Mrpl21 (Large ribosomal subunit protein bL21m), Rattus norvegicus

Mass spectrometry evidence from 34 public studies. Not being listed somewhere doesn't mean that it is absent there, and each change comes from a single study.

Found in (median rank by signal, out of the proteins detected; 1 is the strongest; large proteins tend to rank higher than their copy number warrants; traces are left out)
- R28 cells | #880 of 4200 (1 study)
- atrial cardiomyocytes | #1100 of 4400 (1 study)
- heart primordium | #1700 of 7200 (1 study)
- primitive heart tube | #1700 of 7100 (1 study)
- heart | #1800 of 4600 (5 studies, 1100 to 2900)
- PC12 cells | #1600 of 3600 (1 study)
- left ventricle | #2000 of 5400 (1 study)
- oligodendrocyte precursor cells | #1600 of 3400 (1 study)
- kidney | #2400 of 7300 (3 studies, 1800 to 3300)
- kidney tubules | #2200 of 5900 (1 study)
- heart left ventricle | #1800 of 3400 (3 studies, 1200 to 1900)
- right ventricle | #2200 of 5300 (1 study)
- INS-1E cells | #3100 of 10000 (1 study)
- neurointermediate lobe of pituitary | #2600 of 7000 (1 study)
- liver | #2400 of 5600 (2 studies, 2300 to 2600)
- NR8383 cells | #2600 of 6000 (1 study)
- right atrium | #2600 of 5700 (1 study)
- left atrium | #2700 of 5600 (1 study)
- INS-1 cells | #2700 of 5000 (1 study)
- submandibular gland | #2600 of 4700 (1 study)
- glomerulus | #3000 of 6200 (1 study)
- cardiomyocytes | #2500 of 4000 (1 study)
- cerebral cortex | #2500 of 3900 (1 study)
- bone marrow mesenchymal stromal cells | #3500 of 7300 (1 study)
- prostate | #2700 of 3900 (1 study)
- nucleus accumbens | #3400 of 5900 (2 studies, 2600 to 4200)
- testis | #3500 of 5600 (1 study)
- cultured neuronal cells | #3700 of 6300 (1 study)
- frontal cortex | #4000 of 6700 (1 study)
- hippocampus | #4400 of 8000 (3 studies, 2900 to 5000)

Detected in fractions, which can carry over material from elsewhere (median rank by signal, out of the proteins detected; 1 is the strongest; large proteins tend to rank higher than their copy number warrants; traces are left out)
- INS-1E cells, membranes | #1800 of 9300 (1 study)
- INS-1E cells, nucleus | #2500 of 9300 (1 study)

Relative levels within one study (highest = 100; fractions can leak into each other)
- fractions of INS-1E cells: membranes 100, nucleus 65, whole 47

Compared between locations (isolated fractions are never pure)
- membrane fraction vs total lysate [Rattus norvegicus INS-1E cells]: 1.7x higher (n=3)
- left atrium vs left ventricle [heart tissue of rats]: 1.9x lower (n=3)
- lung vs kidney [Rattus norvegicus]: 3.2x lower (n=4)
- testis vs kidney [Rattus norvegicus]: 1.7x lower (n=4)